**Schizosaccharomyces pombe ATP-dependent RNA helicase ded1 (ded1)**

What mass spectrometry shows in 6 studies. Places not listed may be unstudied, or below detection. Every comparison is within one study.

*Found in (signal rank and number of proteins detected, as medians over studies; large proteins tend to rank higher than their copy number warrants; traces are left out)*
cultured cells	no. 120 of 1800 (4 studies, 120 to 220)

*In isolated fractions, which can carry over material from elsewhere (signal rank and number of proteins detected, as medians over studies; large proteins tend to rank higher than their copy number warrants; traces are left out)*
cultured cells, culture medium	no. 98 of 2800 (1 study)

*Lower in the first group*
phosphate-free medium for 4 h vs before starvation [Schizosaccharomyces pombe whole-cell lysates]: 1.4-fold
phosphate-free medium for 8 h vs before starvation [Schizosaccharomyces pombe whole-cell lysates]: 1.9-fold
phosphate-free medium for 12 h vs before starvation [Schizosaccharomyces pombe whole-cell lysates]: 2.3-fold
phosphate-free medium for 24 h vs before starvation [Schizosaccharomyces pombe whole-cell lysates]: 3.1-fold